Saccharomyces cerevisiae MRPL24 (Large ribosomal subunit protein bL28m)

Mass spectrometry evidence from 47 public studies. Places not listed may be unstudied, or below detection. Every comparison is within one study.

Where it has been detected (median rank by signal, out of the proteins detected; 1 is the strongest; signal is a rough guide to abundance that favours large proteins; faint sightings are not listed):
• cultured cells | rank 1800 of 3800 (34 studies, middle half 1400 to 2500)

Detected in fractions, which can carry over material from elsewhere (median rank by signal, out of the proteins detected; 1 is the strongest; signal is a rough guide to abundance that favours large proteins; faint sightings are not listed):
• cultured cells, mitochondria | rank 370 of 2000 (6 studies, 120 to 630)
• cultured cells, ribosomes | rank 560 of 1900 (1 study)
• cultured cells, nucleus | rank 730 of 3300 (1 study)
• cultured cells, 3,000 g pellet | rank 1100 of 3900 (1 study)

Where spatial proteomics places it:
• mitochondrion | yeast cells

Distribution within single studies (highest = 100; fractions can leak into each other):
• fractions of cultured cells: 3,000 g pellet 100, 1,000 g pellet 77, 6,000 g pellet 28

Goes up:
• ethanol vs glucose as carbon source, wild type, in Saccharomyces cerevisiae cells: 1.9-fold (n=4)
• oleate vs glucose as carbon source, in whole cells of Saccharomyces cerevisiae strain BY4741: 1.6-fold (n=4)

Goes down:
• nitrogen limitation (C/N 30) vs carbon limitation, in Saccharomyces cerevisiae chemostat cultures at dilution rate 0.2 per hour: 1.5-fold (n=2)
• nitrogen limitation (C/N 50) vs carbon limitation, in Saccharomyces cerevisiae chemostat cultures at dilution rate 0.2 per hour: 2.1-fold (n=2)
• ups1Δ vs wild type, in Saccharomyces cerevisiae cells grown in synthetic complete glucose medium: 2.3-fold (n=4)
• 2 h recovery vs YPE growth, wild type, in Saccharomyces cerevisiae cells: 1.5-fold (n=3)
• 5 h vs 0 h in sporulation medium, in diploid SK1 budding yeast cells: 1.6-fold (n=3)
• 10 h vs 0 h in sporulation medium, in diploid SK1 budding yeast cells: 2.2-fold (n=3)

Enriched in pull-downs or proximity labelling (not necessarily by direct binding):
• HA-PUB1 WT pull-down vs background control pull-down, in anti-HA pull-downs from Saccharomyces cerevisiae cell lysates: 62-fold (n=5)
• HA-PUB1 mutant N pull-down vs background control pull-down, in anti-HA pull-downs from Saccharomyces cerevisiae cell lysates: 9-fold (n=5)
• telomeric DNA bait vs control DNA bait pull-down, in pull-downs with DNA baits from soluble protein extracts of telomerase-negative (tlc1) Saccharomyces cerevisiae cells at senescence: 4.8-fold (n=4)
• Prp43-TAP pull-down vs untagged control pull-down, in TAP pull-downs from Saccharomyces cerevisiae BY4741 cells grown in YPD: quantified only in Prp43-TAP (n=4)
• FLAG-tagged Jlp2 pull-down vs HA-tagged Jlp2 control, in anti-FLAG pull-downs from Saccharomyces cerevisiae cells: 24-fold (n=4)
• Phb2-FLAG pull-down vs untagged wild-type control, LDS elution, in anti-FLAG pull-downs from lysed mitochondria of Saccharomyces cerevisiae: 6-fold (n=3)